Danio rerio rpia – Ribose-5-phosphate isomerase

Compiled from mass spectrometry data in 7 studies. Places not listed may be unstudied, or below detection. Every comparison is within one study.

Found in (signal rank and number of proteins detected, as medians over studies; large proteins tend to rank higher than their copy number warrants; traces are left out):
- liver: no. 780 of 5200 (1 study)
- PAC2 cells: no. 1200 of 6400 (1 study)
- larval trunk: no. 1200 of 5700 (1 study)
- sperm: no. 1100 of 4700 (1 study)
- endothelial cells: no. 970 of 2000 (1 study)
- larva: no. 2700 of 6000 (1 study)
- atrium: no. 2800 of 5300 (1 study)
- ventricle: no. 2800 of 5000 (1 study)